**Piezo2 (Piezo-type mechanosensitive ion channel component 2), Mus musculus [Q8CD54]**

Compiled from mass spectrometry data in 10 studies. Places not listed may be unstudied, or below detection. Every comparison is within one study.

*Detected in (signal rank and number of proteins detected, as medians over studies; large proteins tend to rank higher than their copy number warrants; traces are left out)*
- round spermatids — no. 1500 of 7000 (1 study)
- RAW264.7 cells (Mus musculus with Streptococcus suis) — no. 960 of 2800 (1 study)
- urine — no. 820 of 2000 (1 study)
- adipose tissue — no. 2600 of 6500 (1 study)
- cortical neurons — no. 3500 of 6900 (1 study)
- spermatocytes — no. 3500 of 7000 (1 study)
- dorsal root ganglion — no. 5000 of 8800 (2 studies, 4800 to 5100)
- spermatogonia — no. 4700 of 7300 (1 study)
- embryonic fibroblasts — no. 5400 of 9000 (1 study)
- glomeruli — no. 6800 of 9700 (1 study)

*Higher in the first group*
- sorted male germ cells from mouse testis; zygotene vs leptotene spermatocytes: 1.7x (n=3)

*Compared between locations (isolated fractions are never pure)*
- Mus musculus; Lgr5-high cells vs Lgr5-low cells: 3.3x lower (n=12)